# Mus musculus Nras GTPase NRas [P08556]

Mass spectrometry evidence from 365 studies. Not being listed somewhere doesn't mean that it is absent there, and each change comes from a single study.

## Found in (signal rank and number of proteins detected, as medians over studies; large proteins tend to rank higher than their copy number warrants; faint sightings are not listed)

- kidney glomerulus	rank 170 of 8800 (1 study)
- γδT17 cells	rank 540 of 6100 (1 study)
- nucleus accumbens	rank 510 of 3600 (2 studies, 360 to 650)
- tenocytes	rank 750 of 6200 (1 study)
- KP-1 cells	rank 580 of 3600 (1 study)
- kidney tubules	rank 860 of 6100 (2 studies, 810 to 910)
- inhibitory forebrain neurons	rank 690 of 3800 (1 study)
- splenic red pulp macrophages	rank 920 of 6400 (1 study)
- KPK cells	rank 710 of 3700 (1 study)
- blastocyst	rank 890 of 5200 (2 studies, 570 to 1200)
- thymus	rank 1100 of 7900 (2 studies, 1100 to 1200)
- astrocytes	rank 1100 of 6800 (2 studies, 810 to 1400)
- small cell lung cancer cells	rank 1000 of 5700 (1 study)
- Hoxb8-derived macrophages	rank 890 of 4300 (1 study)
- IMG microglial cells	rank 1200 of 7700 (2 studies, 820 to 1600)
- spinal cord stem cell cultures	rank 1200 of 7700 (1 study)
- midbrain	rank 980 of 5100 (1 study)
- mIMCD-3 cells	rank 980 of 5100 (2 studies, 640 to 1300)
- embryonic cerebral cortex	rank 1100 of 6200 (2 studies, 360 to 1900)
- prefrontal cortex	rank 1100 of 5700 (2 studies, 940 to 1300)
- neuroblastoma tumor	rank 1300 of 8200 (2 studies, 1200 to 1400)
- skeletal muscle endothelial cells	rank 430 of 810 (1 study)
- macrophages	rank 1100 of 5500 (2 studies, 800 to 1500)
- immortalized bone marrow-derived macrophages	rank 900 of 3500 (3 studies, 900 to 2400)
- lens fiber cells	rank 740 of 2300 (1 study)
- peritoneal macrophages	rank 1300 of 6800 (1 study)
- spinal cord	rank 960 of 3500 (3 studies, 480 to 2900)
- colon	rank 1600 of 8800 (3 studies, 1400 to 2100)
- microglia	rank 1400 of 6100 (8 studies, middle half 800 to 1800)
- sciatic nerve	rank 1500 of 6400 (5 studies, 770 to 3300)
- lung endothelial cells	rank 560 of 900 (1 study)
- mast cells	rank 1500 of 6600 (1 study)
- marginal zone B cells	rank 1300 of 4900 (1 study)
- splenic marginal zone B cells	rank 1300 of 4900 (1 study)
- subcutaneous adipose tissue	rank 1500 of 6200 (2 studies, 1400 to 1600)
- bone marrow-derived macrophages	rank 1500 of 5600 (10 studies, middle half 800 to 2300)
- pluripotent stem cells	rank 1600 of 7000 (1 study)
- C2C12 myotubes	rank 1200 of 3800 (3 studies, 530 to 2400)
- testis	rank 1800 of 7800 (4 studies, 850 to 5200)
- dentate gyrus	rank 1400 of 4700 (1 study)
- T cells	rank 1700 of 7400 (1 study)
- CD8+ T cells	rank 1700 of 6900 (8 studies, middle half 1600 to 3100)
- Th17 cells	rank 1200 of 3100 (1 study)
- cortical thymic epithelial cells	rank 1100 of 2900 (1 study)
- neural stem cells	rank 1500 of 5200 (2 studies, 620 to 2400)
- visceral adipose tissue	rank 1700 of 6300 (2 studies, 1600 to 1800)
- hippocampal slice culture	rank 880 of 1700 (1 study)
- induced regulatory T cells	rank 1300 of 3800 (1 study)
- activated B cells	rank 1900 of 7800 (2 studies, 1700 to 2200)
- hippocampus	rank 1600 of 5000 (21 studies, middle half 960 to 2400)
- E0771 cells	rank 1700 of 6000 (1 study)
- anterior presomitic mesoderm	rank 1900 of 7500 (1 study)
- cytotoxic T cells	rank 1800 of 6600 (5 studies, 1600 to 1900)
- late 2-cell embryo	rank 1600 of 5200 (2 studies, 900 to 2400)
- quadriceps muscle	rank 1300 of 3100 (1 study)
- ovary	rank 2000 of 7900 (1 study)
- somites	rank 2000 of 7500 (1 study)
- embryonic fibroblasts	rank 1900 of 6400 (19 studies, middle half 1200 to 3200)
- cultured microglia	rank 2000 of 7000 (1 study)
- pericytes	rank 1700 of 5000 (1 study)
- morula	rank 1600 of 4300 (2 studies, 1100 to 2000)
- C2C12 cells	rank 2000 of 7200 (1 study)
- submandibular gland	rank 1500 of 3900 (1 study)
- skin fibroblasts	rank 1800 of 5400 (1 study)
- LM3 cells	rank 1900 of 5800 (1 study)
- late 1-cell embryo	rank 1800 of 5200 (2 studies, 920 to 2700)
- tibialis anterior muscle	rank 1400 of 3000 (1 study)
- BV-2 cells	rank 1900 of 6000 (3 studies, 1100 to 2600)
- retinal progenitor cells	rank 1700 of 4700 (1 study)
- primary myoblasts	rank 1600 of 4100 (1 study)
- cerebellum	rank 2000 of 6300 (4 studies, 380 to 3000)
- posterior presomitic mesoderm	rank 2200 of 7400 (1 study)
- striatum	rank 1900 of 5400 (8 studies, middle half 1000 to 2900)
- lung adenocarcinoma cells	rank 1900 of 5500 (1 study)
- calvarial osteoblasts	rank 1800 of 4800 (1 study)
- monocytic MDSCs	rank 1100 of 1900 (1 study)
- LLC cells	rank 1900 of 5500 (1 study)
- MII oocytes	rank 1900 of 5200 (2 studies, 1100 to 2700)
- RAW264.7 cells (Mus musculus with Streptococcus suis)	rank 1400 of 2800 (1 study)
- J774A.1 cells	rank 2000 of 5900 (1 study)
- spinal cord macrophages	rank 2400 of 8400 (1 study)
- cardiac endothelial cells	rank 1200 of 2100 (1 study)
- MIN6 cells	rank 2400 of 8300 (1 study)
- sublingual gland	rank 1700 of 3900 (1 study)
- gonadal white adipocytes	rank 2300 of 7600 (1 study)
- reticulocytes	rank 1200 of 1900 (1 study)
- lung tumor-derived cells	rank 1100 of 1800 (1 study)
- B16 cells	rank 2000 of 5600 (1 study)
- aorta	rank 1700 of 4000 (2 studies, 960 to 2500)
- skeletal muscle	rank 1800 of 4200 (6 studies, 590 to 3200)
- hepatoma cells	rank 2500 of 8600 (1 study)
- Hoxb8 progenitor cells	rank 1900 of 4800 (1 study)
- hepatocytes	rank 2300 of 7100 (2 studies, 1200 to 3400)
- glomerulus	rank 2000 of 5300 (2 studies, 1700 to 2300)
- brown adipose tissue	rank 2100 of 5700 (4 studies, 1400 to 2500)
- MH22a cells	rank 2200 of 6300 (1 study)
- forepaw	rank 1200 of 1800 (1 study)
- granulosa cells	rank 1600 of 3200 (1 study)
- pancreatic cancer cells	rank 2300 of 7100 (1 study)
- glomerular endothelial cells	rank 1800 of 4000 (1 study)
- preMegE bone marrow progenitors	rank 1800 of 4200 (1 study)
- RAW264.7 cells	rank 2100 of 5300 (3 studies, 1800 to 2100)
- B cells	rank 2400 of 7000 (2 studies, 2200 to 2600)
- bone marrow monocytes	rank 1800 of 4100 (1 study)
- cerebral cortex	rank 2200 of 5800 (8 studies, middle half 1300 to 3500)
- Hoxb8-derived neutrophils	rank 1800 of 3900 (1 study)
- kidney medullary cells	rank 1900 of 4200 (1 study)
- liver	rank 2100 of 5200 (25 studies, middle half 1300 to 2800)
- renal proximal tubule cells	rank 1300 of 2000 (1 study)
- hippocampal graft (Homo sapiens with Mus musculus)	rank 2600 of 7600 (1 study)
- fibroblasts	rank 2700 of 7900 (1 study)
- skin	rank 2200 of 5500 (2 studies, 1300 to 3200)
- lung tumor	rank 2200 of 5000 (2 studies, 2000 to 2300)
- 3T3-L1 adipocytes	rank 1700 of 3000 (1 study)
- full-grown oocytes	rank 2000 of 4200 (1 study)
- pancreas	rank 2700 of 7400 (2 studies, 1800 to 3500)
- cortical neurons	rank 2000 of 4400 (2 studies, 1200 to 2900)
- heart infarct border zone	rank 1700 of 2900 (1 study)
- hematopoietic progenitor cells	rank 2500 of 6600 (1 study)
- peritoneal mast cells	rank 2100 of 4700 (1 study)
- MPC3 cells	rank 1600 of 2500 (1 study)
- ventral tegmental area	rank 1800 of 3200 (1 study)
- Neuro-2a cells	rank 2300 of 5200 (2 studies, 1100 to 3500)
- epididymal white adipose tissue	rank 2100 of 4400 (3 studies, 1100 to 3000)
- embryonic stem cells	rank 2300 of 5000 (17 studies, middle half 1400 to 2400)
- NIH-3T3 cells	rank 2400 of 5500 (2 studies, 2200 to 2600)
- bone marrow-derived dendritic cells	rank 1900 of 3200 (1 study)
- naive CD8+ T cells	rank 2300 of 4700 (2 studies, 1700 to 2800)
- GT1-7 cells	rank 2100 of 4200 (1 study)
- preCFU-E bone marrow progenitors	rank 2200 of 4400 (1 study)
- brain	rank 2600 of 6000 (17 studies, middle half 1500 to 3000)
- lung	rank 2500 of 5700 (7 studies, 440 to 3700)
- neural retina	rank 2500 of 5300 (1 study)
- peritoneal exudate cells	rank 2300 of 4700 (1 study)
- CD4+ T cells	rank 2900 of 7100 (6 studies, 1500 to 5000)
- cardiomyocytes	rank 2600 of 5800 (2 studies, 1000 to 4100)
- sperm	rank 2300 of 4600 (2 studies)
- Pfa1 embryonic fibroblasts	rank 1800 of 2800 (1 study)
- cortical cultures (Mus musculus with Human alphaherpesvirus 1)	rank 2200 of 4100 (1 study)
- embryo head	rank 3000 of 7400 (1 study)
- pancreatic islets	rank 3300 of 8500 (2 studies, 2800 to 3700)
- gastric epithelial cells	rank 2300 of 4400 (1 study)
- B16-F10 cells	rank 3100 of 7400 (1 study)
- jejunum	rank 3200 of 7600 (2 studies, 3000 to 3300)
- forebrain	rank 3200 of 7600 (1 study)
- spleen	rank 3300 of 8200 (6 studies, 420 to 5100)
- blood progenitor cells	rank 3300 of 8300 (1 study)
- CLU177 cells	rank 2400 of 4100 (1 study)
- paw skin	rank 3100 of 6900 (2 studies, 2700 to 3500)
- neocortex	rank 2700 of 5100 (1 study)
- cortical cultures	rank 2400 of 4200 (1 study)
- gastrocnemius muscle	rank 2600 of 4700 (2 studies, 1700 to 3400)
- round spermatids	rank 3000 of 6100 (2 studies, 2600 to 3500)
- cardiac outflow tract	rank 3000 of 6200 (1 study)
- T-cell blasts	rank 2500 of 4100 (1 study)
- lung neutrophils	rank 2500 of 4000 (2 studies, 2300 to 2700)
- primary neurons	rank 3800 of 9200 (1 study)
- heart	rank 3000 of 5900 (7 studies, 880 to 4300)
- lymph node T cells	rank 3300 of 7000 (1 study)
- podocytes	rank 2400 of 3500 (1 study)
- kidney	rank 3600 of 7700 (6 studies, 1200 to 6300)
- BMA3.1A7 cells	rank 3000 of 5500 (1 study)
- liver endothelial cells	rank 2600 of 4100 (1 study)
- alveolar macrophages	rank 2600 of 4000 (1 study)
- corpus callosum	rank 2900 of 5100 (2 studies, 2400 to 3500)
- mini-oocytes	rank 3300 of 6000 (1 study)
- spermatocytes	rank 3600 of 7000 (1 study)
- spermatogonia	rank 3400 of 5900 (2 studies, 3200 to 3600)
- natural killer cells	rank 3000 of 4600 (1 study)
- dorsal root ganglion	rank 4000 of 7900 (3 studies, 1100 to 6000)
- retina	rank 3500 of 5900 (6 studies, 1500 to 5200)
- liver sinusoidal endothelial cells	rank 3700 of 6500 (1 study)
- glomeruli	rank 4500 of 9700 (1 study)
- preosteoclasts	rank 3400 of 5600 (1 study)
- MutuDC cells	rank 3800 of 6400 (1 study)
- cortical neurons (Mus musculus with West Nile virus)	rank 3300 of 4800 (1 study)
- stomach	rank 4300 of 8000 (2 studies, 3300 to 5300)
- thalamus	rank 4800 of 8800 (1 study)
- hippocampal neurons	rank 4600 of 8000 (1 study)
- lung fibroblasts	rank 4500 of 7100 (1 study)
- intestinal epithelial cells	rank 5000 of 7300 (1 study)

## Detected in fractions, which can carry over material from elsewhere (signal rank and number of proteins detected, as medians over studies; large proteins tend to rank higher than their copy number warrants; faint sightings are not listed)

- E0771 LM2 cells, plasma membrane	rank 240 of 3300 (1 study)
- striatum, synaptosomes	rank 490 of 7800 (1 study)
- brain, extracellular vesicles	rank 370 of 3700 (1 study)
- dermal microvascular endothelial cells, extracellular vesicles	rank 360 of 3300 (1 study)
- 4T1 cells, microvesicles	rank 140 of 460 (1 study)
- cultured cancer cell lines, extracellular vesicles	rank 280 of 1400 (1 study)
- K7M2 cells, extracellular vesicles	rank 210 of 700 (1 study)
- 4T1 cells, extracellular vesicles	rank 260 of 1100 (1 study)
- splenic dendritic cells, plasma membrane	rank 360 of 1400 (1 study)
- TKE2 cells, extracellular vesicles	rank 350 of 1200 (1 study)
- T-cell blasts, T-cell immunological synaptosomes	rank 590 of 3300 (1 study)
- T-cell blasts, exosomes	rank 630 of 3500 (1 study)
- skeletal muscle, soluble fraction	rank 620 of 3100 (1 study)
- GT1-7 cells, mitochondria	rank 700 of 3400 (1 study)
- lung, extracellular vesicles	rank 740 of 2600 (1 study)
- embryonic fibroblasts, membranes	rank 920 of 3700 (1 study)
- bone marrow, membranes	rank 1800 of 8500 (1 study)
- C2C12 cells, cytoplasm	rank 2000 of 6900 (1 study)

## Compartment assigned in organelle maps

- plasma membrane	E14TG2a cells

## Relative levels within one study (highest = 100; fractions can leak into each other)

- glomerular endothelial cells 100, podocytes 64, mesangial cells 36
- cultured microglia 100, BV-2 cells 65, microglia 31
- brain 100, kidney 43, liver 38
- sciatic nerve 100, paw skin 47, dorsal spinal cord 46, dorsal root ganglion 38
- fractions of 4T1 cells: small extracellular vesicles 100, large extracellular vesicles 39, 2800 g pellet 23, blebbisomes 21, down to motile vesicles 16

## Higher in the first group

- B cells purified from lymph nodes of adult C57BL/6 mice; anti-CD40 (40 h) vs naive: 1.5x (n=3)
- mouse brain endothelial bEnd.3 cells; 5 uM corticosterone (24 h) vs medium control: quantified only in corticosterone (n=5)
- cytoplasmic fraction of livers from 3-month-old C57BL/6 mice; hepatocyte-specific Atg7 knockout vs control: 1.9x
- cultured primary mouse mast cells; IgE, IL-4 and IL-33 vs untreated: 1.5x (n=4)
- neocortex lysate of CD-1 mice; E15.5 vs E14: 1.7x (n=3)
- oocytes isolated from mouse ovaries; postnatal day 15 vs day 10: 1.5x (n=6)
- islets of Langerhans from young adult mice; beta-cell Atg7 knockout vs littermate control: 1.4x (n=3)
- primary myoblasts isolated from mouse gastrocnemius muscle and expanded in culture; ERK inhibitor (24 h) vs DMSO: 1.9x (n=3)
- proximal colon of mice; treated vs untreated: 1.6x (n=8)
- sorted male germ cells from mouse testis; zygotene vs leptotene spermatocytes: 2.9x (n=3)
- splenic B cells from adult C57BL/6J mice; fluvastatin pre-treatment vs none, both LPS + IL-4 in normal medium: 1.5x (n=4)
- subcutaneous white adipose tissue of adult male C57BL/6 mice; high-fat diet in low responders vs control diet: 2x (n=5)

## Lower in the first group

- primary CD4+ T cells from mice transduced with an empty vector; CD3/CD28 activation for 48 h vs non-stimulated, empty vector: 1.7x (n=4)
- epiblast-like cells differentiated for 48 h from mouse J1 embryonic stem cells vs naive mouse J1 embryonic stem cells cultured in 2i/LIF; epiblast-like cells (48 h differentiation) vs naive embryonic stem cells, both wild type: 1.9x (n=3)
- CD11b-positive microglia isolated from cerebrum of mice; APP NL-G-F knock-in vs wild type, 12 months old: 1.6x (n=3)
- oocyte-like cells (mini-oocytes) induced in culture from mouse embryonic stem cells vs fully grown oocytes collected from ovaries of mice; 4F mini-oocytes (day 21) vs in vivo fully grown oocytes: 2.5x (n=3)

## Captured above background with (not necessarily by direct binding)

- streptavidin pull-downs of V5-FZD4-BioID from mouse bEnd.3 brain endothelial cells vs streptavidin pull-downs of GFP-BioID from mouse bEnd.3 brain endothelial cells; FZD4-BioID pull-down vs GFP-BioID pull-down: 2.7x (n=2)
- anti-GFP pull-downs from mouse fibroblasts expressing EGFP-tagged bait; EGFP-Fis1 pull-down vs EGFP-OMP25 pull-down: quantified only in Fis1 bait (n=3)
- acyl-biotin exchange pull-downs from immortalized mouse bone marrow-derived macrophages; hydroxylamine-treated vs no-hydroxylamine control, untreated cells: quantified only in untreated HA+ (n=3)
- acyl-biotin exchange pull-downs from immortalized mouse bone marrow-derived macrophages; hydroxylamine-treated vs no-hydroxylamine control, LPS-stimulated cells: 28x (n=3)

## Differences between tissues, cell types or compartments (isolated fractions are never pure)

- extracellular vesicles from mouse 4T1 breast cancer cells; MoVes vs small EVs: 5.4x lower (n=3)
- extracellular vesicles from mouse 4T1 breast cancer cells; MoVes vs large EVs: 2.7x lower (n=3)
- Mus musculus; kidney vs brain: 2.4x lower (n=2)
- Mus musculus; liver vs brain: 2.7x lower (n=2)
- Mus musculus; mesangial cells vs endothelial cells: 2.8x lower (n=5)
- Mus musculus; podocytes vs endothelial cells: 1.6x lower (n=5)
- Mus musculus T-cell blasts; TIS vs parental cell lysate: 20x higher (n=3)
- Mus musculus T-cell blasts; exosomes vs parental cell lysate: 17x higher (n=3)